# SAP18 – Histone deacetylase complex subunit SAP18, Homo sapiens (entries 1 to 260 of 781)

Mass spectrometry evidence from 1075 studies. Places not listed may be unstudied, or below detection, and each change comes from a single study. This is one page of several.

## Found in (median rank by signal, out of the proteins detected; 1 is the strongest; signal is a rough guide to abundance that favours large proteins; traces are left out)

VL-17A cells — rank 240 of 6100 (1 study)
MAST109 cells — rank 300 of 8700 (1 study)
WM239A cells — rank 280 of 7200 (1 study)
KCNR cells — rank 310 of 8700 (1 study)
Mast97 cells — rank 340 of 8700 (1 study)
Merkel cell carcinoma xenograft tumor (Homo sapiens with Mus musculus) — rank 470 of 11000 (1 study)
LP-1 cells — rank 430 of 8100 (1 study)
OPM-2 cells — rank 440 of 8100 (1 study)
T-ALL cells — rank 370 of 4800 (2 studies, 350 to 390)
PEO1 cells — rank 440 of 6300 (1 study)
OV231 cells — rank 480 of 7200 (1 study)
mobilized peripheral blood CD34+ cells — rank 580 of 8300 (1 study)
proximal tubular epithelial cells — rank 520 of 6400 (1 study)
Huh7 cells (Homo sapiens with SARS coronavirus) — rank 530 of 6500 (1 study)
hESC-derived organoids — rank 560 of 7200 (1 study)
NBL-S cells — rank 420 of 3900 (1 study)
CD8+ CAR-T cells — rank 540 of 6400 (1 study)
neurons — rank 530 of 5800 (1 study)
QBI-293 cells — rank 580 of 7000 (1 study)
trophectoderm-like cells — rank 660 of 8600 (1 study)
neural progenitor cells — rank 570 of 6500 (4 studies, 490 to 1000)
leukemic stem/progenitor cells — rank 650 of 7800 (1 study)
SEM cells — rank 670 of 8100 (1 study)
kidney endothelial cells — rank 690 of 8500 (1 study)
N/TERT-1 keratinocytes — rank 620 of 6900 (1 study)
brain endothelial cells — rank 700 of 8500 (1 study)
CD4+ CAR-T cells — rank 550 of 5100 (1 study)
iPSC-derived cardiac cells — rank 630 of 6800 (1 study)
lung endothelial cells — rank 710 of 8500 (1 study)
aortic endothelial cells — rank 720 of 8600 (1 study)
telencephalic organoids — rank 610 of 5900 (1 study)
H441 cells — rank 700 of 7600 (3 studies, 310 to 1100)
prostate cancer cells — rank 740 of 8400 (2 studies, 700 to 770)
iPSC-derived neural cells — rank 730 of 8300 (1 study)
double-positive cells — rank 630 of 5800 (1 study)
RH36 cells — rank 540 of 4300 (1 study)
LPS141 cells — rank 680 of 6600 (1 study)
SET-2 cells — rank 640 of 5900 (1 study)
HSC-6 cells — rank 480 of 3200 (1 study)
endothelial colony forming cells — rank 780 of 8300 (1 study)
H9 embryonic stem cells — rank 580 of 4600 (1 study)
RMG-1 cells — rank 440 of 2500 (1 study)
SK-MEL-2 cells — rank 710 of 6600 (1 study)
medulloblastoma tumor — rank 800 of 8300 (1 study)
melanoma — rank 770 of 7300 (3 studies, 250 to 2000)
Ewing sarcoma cells — rank 770 of 7300 (1 study)
Huh7 cells (Homo sapiens with MERS coronavirus) — rank 750 of 6900 (1 study)
BeWo b30 cells — rank 580 of 4000 (1 study)
brain organoids (Homo sapiens with Oropouche virus) — rank 660 of 5200 (1 study)
HEL cells — rank 690 of 5500 (1 study)
embryoid bodies — rank 790 of 7200 (1 study)
gastric cancer cell lines — rank 810 of 7500 (1 study)
HAP1 cells — rank 780 of 7000 (12 studies, middle half 590 to 1000)
Flp-In 293 cells — rank 820 of 7700 (1 study)
Calu-3 cells — rank 850 of 7400 (2 studies, 710 to 980)
metastatic pancreatic ductal adenocarcinoma tumor — rank 830 of 7000 (1 study)
U1 cells (Homo sapiens with Human immunodeficiency virus 1) — rank 800 of 6400 (1 study)
EOL-1 cells — rank 760 of 5900 (1 study)
liver endothelial cells — rank 920 of 8400 (1 study)
293T cells (Homo sapiens with Severe acute respiratory syndrome coronavirus 2) — rank 890 of 7600 (1 study)
iPSC-derived endothelial cells — rank 850 of 6700 (1 study)
OCI cells — rank 560 of 2900 (1 study)
LS174T cells — rank 810 of 6000 (1 study)
RS4;11 cells — rank 800 of 5800 (1 study)
midbrain organoids — rank 830 of 6300 (1 study)
KM12C cells — rank 860 of 6800 (1 study)
22Rv1 cells — rank 740 of 5000 (8 studies, middle half 380 to 1700)
NLF cells — rank 630 of 3600 (1 study)
blood outgrowth endothelial cells — rank 960 of 8300 (1 study)
KM12SM cells — rank 870 of 6700 (1 study)
hematopoietic stem cells — rank 630 of 3500 (1 study)
medulloblastoma — rank 930 of 7700 (2 studies, 760 to 1100)
aortic smooth muscle cells — rank 800 of 5300 (1 study)
rectal cancer — rank 700 of 4000 (1 study)
SF188 cells — rank 590 of 2800 (1 study)
SW1463 cells — rank 1000 of 8600 (1 study)
B cells — rank 740 of 4400 (2 studies, 640 to 850)
cerebral organoids — rank 850 of 5700 (8 studies, middle half 610 to 1400)
SH-SY5Y cells — rank 970 of 7300 (14 studies, middle half 670 to 1400)
peripheral blood leukemia cells — rank 850 of 5600 (3 studies, 850 to 1000)
T cells — rank 660 of 3300 (6 studies, 540 to 1600)
OV81.2 cells — rank 970 of 7200 (1 study)
NALM-6 cells — rank 1000 of 8100 (1 study)
cardiac endothelial cells — rank 1100 of 8400 (1 study)
HEL92.1.7 cells — rank 880 of 5800 (1 study)
KM12 cells — rank 860 of 5500 (2 studies, 780 to 930)
breast cell lines — rank 560 of 2300 (1 study)
UT-7 cells — rank 890 of 5900 (1 study)
HSMM-C3 cells — rank 750 of 4100 (1 study)
lymphoma cell lines — rank 1100 of 9100 (1 study)
NCI-H660 cells — rank 1100 of 9500 (1 study)
BT-20 cells — rank 1100 of 8100 (1 study)
embryonic stem cells — rank 990 of 7100 (6 studies, 600 to 1800)
vertebra — rank 890 of 5700 (1 study)
SD-1 cells — rank 900 of 5700 (1 study)
peripheral blood AML blasts — rank 880 of 5500 (1 study)
tumor — rank 940 of 6200 (1 study)
OMM2.3 cells — rank 680 of 3300 (1 study)
SW480 cells — rank 1000 of 6900 (7 studies, 500 to 2700)
AML cells — rank 920 of 5800 (4 studies, 760 to 1800)
VCaP cells — rank 950 of 6300 (2 studies, 890 to 1000)
AGS cells — rank 880 of 5300 (3 studies, 660 to 2300)
HK-2 cells — rank 820 of 4600 (2 studies, 630 to 1000)
143B cells — rank 820 of 4500 (1 study)
SeAx cells — rank 720 of 3500 (1 study)
Huh7 cells (Homo sapiens with Severe acute respiratory syndrome coronavirus 2) — rank 940 of 5900 (2 studies, 880 to 990)
SCC-25 cells — rank 700 of 3300 (1 study)
stem cell-derived cerebral organoids — rank 920 of 5600 (1 study)
pericytes (Homo sapiens with Human immunodeficiency virus 1 with Severe acute respiratory syndrome coronavirus 2) — rank 1000 of 6500 (1 study)
pancreatic neuroendocrine neoplasm — rank 1000 of 7000 (1 study)
pericytes (Homo sapiens with Severe acute respiratory syndrome coronavirus 2) — rank 1000 of 6500 (1 study)
ME-1 cells — rank 940 of 5800 (1 study)
RKO cells — rank 930 of 5600 (8 studies, middle half 870 to 1100)
SK-N-SH cells (Homo sapiens with Severe acute respiratory syndrome coronavirus 2) — rank 850 of 4600 (1 study)
PLB-985 cells — rank 960 of 5900 (1 study)
iPSC-derived neurons — rank 1000 of 6800 (6 studies, 330 to 1300)
CD34+ hematopoietic stem/progenitor cells — rank 1100 of 7000 (1 study)
induced pluripotent stem cells — rank 1100 of 7200 (19 studies, middle half 770 to 1600)
MM.1S cells — rank 960 of 5600 (8 studies, middle half 860 to 1100)
iPSC-derived midbrain progenitor cells — rank 1100 of 6700 (1 study)
PL-21 cells — rank 980 of 5700 (1 study)
cultured breast cell line — rank 1100 of 6900 (1 study)
CHME3 cells — rank 790 of 3800 (1 study)
imBMEP-A cells — rank 770 of 3500 (1 study)
SKM-1 cells — rank 1000 of 6000 (1 study)
colon organoids — rank 1100 of 7500 (1 study)
NCI-H292 cells — rank 1000 of 6000 (1 study)
RD cells — rank 1100 of 7700 (2 studies, 640 to 1700)
Mono-Mac-6 cells — rank 1000 of 6000 (1 study)
pancreatic duct-like organoids — rank 940 of 5200 (2 studies, 670 to 1200)
ovarian tumor — rank 1100 of 7300 (3 studies, 1100 to 1800)
SIG-M5 cells — rank 1000 of 5800 (1 study)
jejunal enterocytes — rank 1000 of 6200 (1 study)
MM6 cells — rank 1000 of 5900 (1 study)
CD4+ T cells — rank 960 of 5200 (4 studies, 580 to 1800)
iPSC-derived cardiomyocytes — rank 1100 of 6200 (5 studies, 650 to 1800)
KG-1a cells — rank 1000 of 6000 (1 study)
retinal pigment epithelium — rank 1100 of 7100 (1 study)
HEK293 cells — rank 1000 of 6000 (44 studies, middle half 600 to 1600)
KG-1 cells — rank 1000 of 6000 (1 study)
PANC-1 cells — rank 1100 of 6600 (5 studies, 670 to 2500)
IMR-90 cells — rank 1200 of 7500 (1 study)
skin tumor — rank 1100 of 6500 (1 study)
HMy2.C1R cells — rank 1200 of 7700 (1 study)
TIG-3 cells — rank 1100 of 6700 (1 study)
Huh7 cells — rank 1100 of 7000 (12 studies, middle half 960 to 1500)
MelJuSo cells — rank 970 of 5000 (2 studies, 410 to 1500)
ML-2 cells — rank 1100 of 5800 (1 study)
NT2 cells — rank 1100 of 6100 (2 studies, 880 to 1300)
OCI-AML5 cells — rank 1100 of 5900 (1 study)
EBC-1 cells — rank 990 of 5000 (2 studies, 970 to 1000)
pancreatic tumor — rank 1300 of 8200 (2 studies, 1200 to 1300)
OVCAR-3 cells — rank 1300 of 8700 (2 studies, 840 to 1800)
HD-MB03 cells — rank 930 of 4300 (2 studies, 380 to 1500)
TEX cells — rank 1200 of 6800 (1 study)
NCI-H23 cells — rank 1000 of 5400 (2 studies, 460 to 1600)
pluripotent stem cell-derived neurons — rank 900 of 4100 (1 study)
iPSC-derived neuronal cells — rank 1200 of 7600 (1 study)
astrocytes — rank 900 of 4000 (3 studies, 600 to 1700)
SW620 cells — rank 1200 of 6700 (4 studies, 750 to 1800)
QH cells — rank 850 of 3500 (1 study)
neural retina — rank 410 of 810 (1 study)
Jurkat cells — rank 1000 of 5000 (18 studies, middle half 580 to 1600)
Calu-3 cells (Homo sapiens with Severe acute respiratory syndrome coronavirus 2) — rank 1200 of 7400 (4 studies, 1000 to 1900)
A549-ACE2 cells — rank 1100 of 5700 (3 studies, 800 to 2200)
VM-Cub-1 cells — rank 710 of 2400 (1 study)
MOLT-4 cells — rank 1100 of 5600 (2 studies, 860 to 1300)
A549 cells (Homo sapiens with Human adenovirus C serotype 5) — rank 1100 of 5600 (1 study)
iPSC-derived cardioids — rank 990 of 4600 (1 study)
frontal lobe — rank 800 of 3000 (1 study)
H460 cells — rank 1000 of 4800 (2 studies)
LGG275 astrocytoma cells — rank 1100 of 5300 (1 study)
HT-29 cells — rank 1300 of 7500 (5 studies, 1000 to 1900)
U937 cells — rank 1100 of 5400 (6 studies, 840 to 1500)
HBLAK cells — rank 730 of 2400 (1 study)
RT-112 cells — rank 750 of 2600 (2 studies, 740 to 770)
jejunal mucosa — rank 1200 of 6400 (1 study)
T2 cells — rank 1000 of 4700 (1 study)
A549-ACE2 cells (Homo sapiens with Severe acute respiratory syndrome coronavirus 2) — rank 1100 of 5700 (3 studies, 790 to 2000)
kidney organoids — rank 930 of 3800 (2 studies, 550 to 1300)
BE(2)-C cells — rank 1100 of 5400 (2 studies, 510 to 1700)
HMC3 cells — rank 1300 of 8100 (2 studies, 1200 to 1500)
BPH1 cells — rank 600 of 1600 (1 study)
A431 cells — rank 1200 of 6200 (2 studies, 640 to 1700)
jejunal enteroids — rank 1200 of 6700 (1 study)
HaCaT cells (Homo sapiens with Human alphaherpesvirus 1) — rank 1100 of 5800 (1 study)
ARPE-19 cells — rank 1200 of 6600 (2 studies, 900 to 1600)
HEK293T cells — rank 1100 of 5600 (38 studies, middle half 990 to 1500)
OKF6/TERT1 cells — rank 980 of 4100 (1 study)
Huh7 xenograft tumor (Homo sapiens with Mus musculus) — rank 1000 of 4400 (1 study)
NCI-H1568 cells — rank 1300 of 7200 (1 study)
neuroblastoma cells — rank 950 of 3800 (1 study)
AC16 cells (Homo sapiens with Severe acute respiratory syndrome coronavirus 2) — rank 1000 of 4400 (1 study)
cartilage chondrocytes — rank 860 of 3100 (1 study)
SiHa cells (Homo sapiens with Human papillomavirus type 16) — rank 970 of 3900 (1 study)
K562 cells — rank 1200 of 6000 (22 studies, middle half 780 to 1800)
luminal progenitor cells — rank 1200 of 5800 (1 study)
pelvis — rank 1100 of 5400 (1 study)
AML blasts — rank 1100 of 5000 (1 study)
THP-1 cells — rank 1100 of 5100 (15 studies, middle half 610 to 1200)
MOLM-13 cells — rank 1400 of 7600 (2 studies, 1100 to 1600)
astrocytes (Homo sapiens with Human immunodeficiency virus 1 with Severe acute respiratory syndrome coronavirus 2) — rank 1200 of 5600 (1 study)
OCI-AML3 cells — rank 1000 of 4300 (3 studies, 780 to 1400)
MV4-11 cells — rank 1300 of 6300 (6 studies, 440 to 1600)
urothelial tumor cells — rank 970 of 3700 (1 study)
articular chondrocytes — rank 1400 of 7200 (1 study)
iPSC-derived astrocytes — rank 1300 of 6800 (4 studies, 910 to 2500)
colon cancer cells — rank 1300 of 6100 (1 study)
valve interstitial cells — rank 1400 of 7600 (1 study)
iPSC-derived astrocytes (Homo sapiens with JC polyomavirus) — rank 1400 of 7600 (1 study)
KM12L4a cells — rank 1200 of 5600 (1 study)
HEK293 Flp-In cells — rank 1500 of 8400 (1 study)
Caco-2 cells — rank 1300 of 6000 (4 studies, 1100 to 2000)
patient-derived glioblastoma cells — rank 1000 of 4100 (1 study)
LNCaP-abl cells — rank 700 of 1900 (1 study)
pancreatic β-like cell spheroids — rank 790 of 2400 (1 study)
EA.hy926 cells — rank 1400 of 7900 (2 studies, 1300 to 1600)
pericytes — rank 1300 of 6500 (1 study)
A2780 cells — rank 1400 of 7600 (2 studies, 760 to 2100)
brainstem organoids — rank 900 of 3000 (1 study)
Ishikawa cells — rank 1200 of 5400 (2 studies, 600 to 1800)
PSN1 cells — rank 1600 of 8900 (1 study)
SK-BR-3 cells — rank 1200 of 5600 (3 studies, 1000 to 2200)
GP2d cells — rank 1300 of 6200 (1 study)
nasal epithelium ALI culture (Homo sapiens with Severe acute respiratory syndrome coronavirus 2) — rank 1100 of 4300 (1 study)
JeKo-1 cells — rank 1200 of 5500 (1 study)
MIA PaCa-2 cells — rank 1300 of 5600 (10 studies, middle half 980 to 2000)
nasal epithelium ALI culture — rank 1100 of 4300 (1 study)
A375R cells — rank 1300 of 5600 (1 study)
urothelial cells — rank 1500 of 7500 (1 study)
JJN-3 cells — rank 1600 of 8400 (1 study)
DU145 cells — rank 1300 of 6200 (2 studies, 1300 to 1400)
intermediate monocytes — rank 1100 of 4100 (1 study)
liver metastasis — rank 1400 of 7000 (1 study)
KYSE-270 cells — rank 1600 of 8300 (1 study)
H1299 cells — rank 1500 of 7300 (3 studies, 570 to 2800)
testis — rank 1300 of 5700 (1 study)
RD cells (Homo sapiens with Enterovirus A71) — rank 880 of 2600 (1 study)
dermal microvascular endothelial cells — rank 1400 of 6700 (2 studies, 1100 to 1700)
293T cells — rank 1300 of 5400 (2 studies, 880 to 1700)
HK-2 cells (Homo sapiens with Severe acute respiratory syndrome coronavirus 2) — rank 1100 of 4300 (1 study)
RPMI-8226 cells — rank 1400 of 6200 (2 studies, 880 to 1900)
LNCaP AI cells — rank 1400 of 6700 (1 study)
THP-1 cells (Homo sapiens with Semliki Forest virus) — rank 1200 of 4900 (1 study)
HCT116 cells — rank 1300 of 5500 (30 studies, middle half 1000 to 1900)
AMO-1 cells — rank 1100 of 3900 (2 studies, 740 to 1500)
urothelial cells (Homo sapiens with BK polyomavirus) — rank 1500 of 7500 (1 study)
pluripotent stem cells — rank 1300 of 5600 (1 study)
Ewing sarcoma xenograft tumors (Homo sapiens with Mus musculus) — rank 1300 of 5600 (1 study)
choroid plexus organoids — rank 1400 of 6300 (1 study)
LUHMES cells — rank 1200 of 4700 (2 studies, 660 to 1800)
renal proximal tubular epithelial cells — rank 1500 of 7500 (1 study)
limbal epithelial stem cells — rank 1100 of 4100 (1 study)
astrocytes (Homo sapiens with Severe acute respiratory syndrome coronavirus 2) — rank 1300 of 5600 (1 study)
colon — rank 1200 of 4400 (3 studies, 1100 to 2300)
bone marrow — rank 1100 of 3800 (2 studies, 1000 to 1200)
hTERT RPE-1 cells — rank 1500 of 7100 (3 studies, 1500 to 2100)
NB4 cells — rank 1200 of 4900 (2 studies, 880 to 1600)
OECM-1 cells — rank 1500 of 6700 (1 study)
BxPC-3 cells — rank 1000 of 3400 (2 studies)